Rattus norvegicus Cytoglobin (Cygb)

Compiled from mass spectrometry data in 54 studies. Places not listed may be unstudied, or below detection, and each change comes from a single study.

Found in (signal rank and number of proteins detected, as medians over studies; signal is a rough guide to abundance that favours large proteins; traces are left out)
glomerulus — rank 630 of 6200 (1 study)
kidney — rank 1000 of 4000 (6 studies, 910 to 1600)
heart — rank 1100 of 4000 (11 studies, middle half 960 to 1300)
kidney tubules — rank 1300 of 5900 (1 study)
cultured neuronal cells — rank 1400 of 6300 (1 study)
left ventricle — rank 1300 of 5400 (1 study)
right ventricle — rank 1000 of 3200 (2 studies, 670 to 1400)
PC12 cells — rank 980 of 2900 (2 studies, 570 to 1400)
lung — rank 1300 of 5100 (3 studies, 1300 to 2500)
lateral septum — rank 1300 of 3800 (1 study)
neurointermediate lobe of pituitary — rank 1800 of 7400 (2 studies, 1600 to 2000)
heart left ventricle — rank 1200 of 3300 (4 studies, 920 to 1800)
right atrium — rank 1700 of 5700 (1 study)
left atrium — rank 1800 of 5600 (1 study)
ovary — rank 1300 of 2400 (1 study)
spleen — rank 1400 of 2600 (1 study)
cardiomyocyte-neuron co-culture — rank 1400 of 2500 (1 study)
hippocampus — rank 2200 of 5600 (5 studies, 1600 to 2900)
heart ventricle — rank 1400 of 2100 (1 study)
cochlea — rank 1400 of 2000 (1 study)
brain — rank 1700 of 2800 (4 studies, 1200 to 2100)
frontal cortex — rank 2400 of 5800 (2 studies, 2400 to 2500)
prostate — rank 2000 of 3900 (1 study)
cerebral cortex — rank 2100 of 3900 (1 study)
medial amygdala — rank 2200 of 4500 (1 study)
spinal cord — rank 2500 of 5500 (4 studies, 1300 to 3500)
trigeminal ganglion — rank 2600 of 4800 (1 study)
neocortex — rank 2200 of 3300 (1 study)
cerebellar white matter — rank 2900 of 4900 (1 study)
submandibular gland — rank 2900 of 4700 (1 study)
liver — rank 2900 of 4100 (3 studies, 1600 to 3000)
bone marrow mesenchymal stromal cells — rank 4500 of 7300 (1 study)

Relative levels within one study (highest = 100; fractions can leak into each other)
kidney 100, heart 58, lung 37, spleen 30, down to liver 7
kidney 100, lung 45, skeletal muscle 24, testis 4
microvascular fragment spheroids 100

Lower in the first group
angiotumoroid (tumor cells plus microvascular fragments) vs microvascular fragment spheroid — angiotumoroids of primary rat breast tumor cells co-cultured with adipose-derived microvascular fragments in low-attachment culture vs spheroids of rat adipose-derived microvascular fragments grown in low-attachment culture — quantified only in MVF spheroid (n=4)
ATG5 knockout vs wild type — rat PC12 cells (total cell lysate) — 1.6x (n=3)

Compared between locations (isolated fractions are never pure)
kidney vs lung — Rattus norvegicus — 3x higher (n=8, technical repeats)
tubules vs glomeruli, after ex vivo perifusion — Rattus norvegicus — 2.6x lower (n=3)
left atrium vs left ventricle — heart tissue of rats — 1.8x lower (n=3)
lung vs kidney — Rattus norvegicus — 2.4x lower (n=4)
leg muscle vs kidney — Rattus norvegicus — 3.1x lower (n=4)
testis vs kidney — Rattus norvegicus — 25x lower (n=4)